# Protein abundance in wild-type mouse hippocampus [1-344 of 2755]

Hippocampi from wild-type mice were lysed whole and their proteins measured by label-free mass spectrometry. These animals are the controls in a study of brain-specific loss of methionine synthase (Mtr), the vitamin B12-dependent enzyme that remethylates homocysteine to methionine and links folate metabolism to cellular methylation.

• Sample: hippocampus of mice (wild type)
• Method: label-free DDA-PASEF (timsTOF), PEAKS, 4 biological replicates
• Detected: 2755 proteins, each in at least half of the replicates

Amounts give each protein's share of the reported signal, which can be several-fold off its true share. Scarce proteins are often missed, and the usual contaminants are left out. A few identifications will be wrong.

• Actb  2.7%
• Gapdh  2.6%
• Atp5f1b  1.7%
• Mbp  1.5%
• Plp1  1.5%
• Ckb  1.5%
• Mdh2  1.5%
• Sptan1  1.4%
• Aldoa  1.3%
• Atp5f1a  1.3%
• Ppia  1.3%
• Atp1a3  1.2%
• Ywhaz  1.2%
• Hspa8  1.2%
• Dpysl2  1.2%
• Eno1  1.1%
• Calm1  1%
• Cltc  0.93%
• Atp1b1  0.87%
• Camk2a  0.85%
• Nsf  0.83%
• Pkm  0.82%
• Sptbn1  0.81%
• Aco2  0.8%
• Hadha  0.79%
• Mdh1  0.74%
• Slc25a4  0.74%
• Basp1  0.66%
• Tpi1  0.66%
• Cnp  0.53%
• H4c1  0.53%
• Pebp1  0.53%
• Stxbp1  0.5%
• Ywhae  0.5%
• Syn1  0.49%
• Eno2  0.45%
• Gnao1  0.44%
• Got1  0.44%
• Dnm1  0.44%
• Map2  0.43%
• Got2  0.43%
• Glul  0.43%
• Cs  0.43%
• Atp6v1a  0.42%
• Syn2  0.39%
• Atp6v1b2  0.37%
• Gpi  0.37%
• Hsp90ab1  0.35%
• Slc1a2  0.34%
• Ncam1  0.34%
• Syt1  0.34%
• Vdac1  0.34%
• Slc25a5  0.33%
• Dpysl3  0.32%
• Ldhb  0.32%
• Dync1h1  0.31%
• Gdi1  0.31%
• Aldoc  0.31%
• Atp1a2  0.3%
• Pgk1  0.3%
• Atp1a1  0.29%
• Ldha  0.29%
• Slc25a3  0.29%
• Hsp90aa1  0.28%
• Gpm6a  0.27%
• Uchl1  0.27%
• Idh3a  0.27%
• Tuba4a  0.27%
• Crym  0.27%
• Glud1  0.27%
• Uba1  0.26%
• Ppp3ca  0.25%
• Hk1  0.25%
• Ncdn  0.25%
• Tubb2a  0.24%
• Vcp  0.24%
• Tubb4a  0.24%
• Crmp1  0.24%
• Ywhab  0.24%
• Hspd1  0.23%
• Pgam1  0.22%
• Map1a  0.22%
• Dbi  0.22%
• Tubb5  0.22%
• Cntn1  0.22%
• Ywhag  0.22%
• Uqcrc2  0.21%
• Map1b  0.21%
• Napb  0.21%
• Ckmt1  0.21%
• Atp6v0a1  0.21%
• Pdhb  0.21%
• Atp5po  0.21%
• Cox4i1  0.2%
• Oxct1  0.2%
• Tubb3  0.2%
• Hspe1  0.2%
• Pygb  0.2%
• Snca  0.2%
• Thy1  0.19%
• Syp  0.19%
• Cfl1  0.19%
• Anks1b  0.19%
• Vsnl1  0.18%
• Camk2b  0.18%
• Sod1  0.18%
• Ap2a2  0.18%
• Prdx5  0.18%
• Gstp1  0.17%
• Pacsin1  0.17%
• Prdx2  0.17%
• Ywhah  0.17%
• Tuba3a  0.17%
• Cox6b1  0.17%
• Stx1b  0.16%
• Slc25a25  0.16%
• Hspa5  0.16%
• Mtco2  0.16%
• Snap25  0.16%
• Ywhaq  0.16%
• Ap2m1  0.16%
• Hnrnpa2b1  0.16%
• Prdx6  0.15%
• Pdha1  0.15%
• Gpd2  0.15%
• Wdr1  0.15%
• Atp2a2  0.15%
• Gpm6b  0.15%
• Larp1  0.15%
• Pdia3  0.15%
• Uqcrc1  0.15%
• Ap2a1  0.15%
• Ndufs1  0.15%
• Rab3a  0.14%
• Dlat  0.14%
• Slc1a3  0.14%
• Hspa12a  0.14%
• Nptn  0.14%
• Calr  0.14%
• Prdx1  0.14%
• Mapt  0.14%
• Tkt  0.14%
• Fkbp1a  0.14%
• Cadps  0.14%
• Ndufa4  0.14%
• Hspa4  0.14%
• Ap2b1  0.14%
• Dpysl5  0.14%
• Atp2b1  0.13%
• Hspa9  0.13%
• Ppp2r1a  0.13%
• Atp5pd  0.13%
• Sirt2  0.13%
• Rab7a  0.13%
• Gap43  0.13%
• Vdac2  0.13%
• Tnr  0.13%
• Prkcg  0.13%
• Acot7  0.13%
• Eef1a1  0.13%
• Hpca  0.12%
• Bdh1  0.12%
• Eef2  0.12%
• Amph  0.12%
• Slc25a12  0.12%
• Cpne6  0.12%
• Atp5f1c  0.12%
• Cox5a  0.12%
• Atp6v1e1  0.12%
• Snap91  0.12%
• Sh3gl2  0.12%
• Gstm1  0.12%
• Pfn1  0.11%
• Dpysl4  0.11%
• Pfn2  0.11%
• H3c1  0.11%
• Sncb  0.11%
• Cycs  0.11%
• Atp5me  0.11%
• Cox5b  0.11%
• Pfkm  0.11%
• Gnb1  0.11%
• Nefl  0.11%
• Rab2a  0.11%
• Synj1  0.11%
• Actr2  0.11%
• Gdi2  0.11%
• Acat1  0.11%
• Add1  0.11%
• Gfap  0.11%
• Dld  0.11%
• Abat  0.11%
• Phb1  0.1%
• Lars1  0.1%
• Tubb2b  0.1%
• Atp5mf  0.1%
• Septin7  0.098%
• Mif  0.098%
• Sv2b  0.094%
• Atp6v0d1  0.092%
• Slc25a11  0.092%
• Sv2a  0.092%
• Tubb6  0.092%
• Slc25a22  0.091%
• Ank2  0.091%
• Fabp5  0.091%
• Uqcrb  0.091%
• Fscn1  0.091%
• Ina  0.09%
• Nefm  0.089%
• Map6  0.089%
• Ndrg2  0.089%
• Vdac3  0.088%
• Cand1  0.087%
• Slc3a2  0.087%
• Gda  0.087%
• Atp5pb  0.086%
• Fasn  0.086%
• Camkv  0.086%
• Hnrnpk  0.085%
• Sod2  0.084%
• Rtn1  0.084%
• Stip1  0.084%
• Npepps  0.084%
• Canx  0.083%
• Asrgl1  0.083%
• Gls  0.083%
• Hnrnpu  0.082%
• Rps27a  0.08%
• Atp6v1h  0.08%
• Arpc4  0.079%
• Hnrnpa3  0.079%
• Nckap1  0.078%
• Arpc2  0.078%
• Ptprz1  0.078%
• Gria2  0.078%
• Rab3c  0.077%
• Tagln3  0.076%
• Myo5a  0.076%
• Rap1gds1  0.076%
• Sdha  0.075%
• Arhgdia  0.075%
• Syngr1  0.075%
• Sdhb  0.073%
• Eef1g  0.073%
• Gria1  0.073%
• Dmxl2  0.073%
• Tufm  0.072%
• Ndufs3  0.072%
• Arpc1a  0.072%
• Sfxn3  0.072%
• Atp5f1d  0.072%
• Bcan  0.072%
• Set  0.072%
• Nme1  0.071%
• Cep350  0.071%
• Tubb4b  0.071%
• Rpl32  0.07%
• Slc12a5  0.07%
• Psap  0.07%
• Ppp3r1  0.07%
• Tmsb4x  0.07%
• Cct8  0.07%
• Atp5pf  0.069%
• Hsp90b1  0.068%
• Actr3  0.068%
• Dpp6  0.068%
• Txn  0.068%
• Hsph1  0.067%
• Csnk2a1  0.066%
• Mog  0.066%
• Rtn4  0.065%
• Rac1  0.064%
• Aak1  0.064%
• Fh  0.064%
• Palm  0.064%
• Mtpn  0.063%
• Rab11b  0.063%
• Dnm1l  0.063%
• Ndufv1  0.063%
• Tppp  0.062%
• Ndufv2  0.062%
• Immt  0.062%
• Otub1  0.062%
• Coro1a  0.061%
• Add2  0.061%
• Gstm5  0.061%
• Syngr3  0.061%
• Vim  0.061%
• Eef1a2  0.061%
• Vamp2  0.061%
• Atp1b2  0.061%
• Syngap1  0.06%
• Mapk1  0.06%
• Oxr1  0.058%
• Park7  0.058%
• Atp6ap1  0.057%
• Capzb  0.057%
• Ran  0.057%
• Sucla2  0.057%
• Ndufb10  0.057%
• Pfkp  0.057%
• Dstn  0.056%
• Cmpk1  0.056%
• Ncan  0.056%
• Aldh9a1  0.056%
• Ogdh  0.055%
• Arpc3  0.055%
• Ncald  0.055%
• Pabpc1  0.055%
• Idh1  0.055%
• Ube2n  0.055%
• Aldh5a1  0.055%
• Ndufs2  0.054%
• Phyhip  0.053%
• Ndufa13  0.053%
• Tmsb10  0.053%
• Bin1  0.053%
• Dclk1  0.053%
• Opa1  0.053%
• Dbn1  0.053%
• Atp2b2  0.052%
• Rtn3  0.052%
• Lsamp  0.052%
• Cap1  0.052%
• Tf  0.052%
• Cox7a2  0.052%
• Hspa4l  0.051%
• Rab14  0.051%
• Atp6v1c1  0.051%
• Rps3  0.051%
• Fabp7  0.051%
• Relch  0.05%
• Ndufa10  0.049%
• Usp5  0.049%
• Epb41l1  0.049%
• Stx1a  0.049%
• Rack1  0.048%
• Mag  0.048%
• Nrcam  0.048%
• Cyc1  0.048%
• Uqcrfs1  0.047%
• Ca2  0.047%
• Slc4a4  0.047%

Glycolytic enzymes and mitochondrial energy proteins such as ATP synthase subunits, malate dehydrogenase and aconitase rank high alongside myelin proteins (Mbp, Plp1, Cnp) and neuronal markers including CaMKII alpha, synapsins, Stxbp1 and dynamin-1.